At3g08890, DUF538 family protein in Arabidopsis thaliana

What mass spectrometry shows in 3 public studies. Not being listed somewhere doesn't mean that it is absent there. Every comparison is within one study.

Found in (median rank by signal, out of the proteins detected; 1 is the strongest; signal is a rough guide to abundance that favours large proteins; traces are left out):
* root: #3800 of 7100 (2 studies, 2600 to 5000)

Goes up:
* shoots of Arabidopsis thaliana seedlings; 48 h phosphate resupply vs continued phosphate starvation: 2.7× (n=4)
* Arabidopsis thaliana plants; nitrogen starvation vs control with nitrogen, in atg5 knockout: quantified only in atg5 N starvation (n=4)
* Arabidopsis thaliana plants; nitrogen starvation vs control with nitrogen, in atg8 nine-gene mutant: 3× (n=4)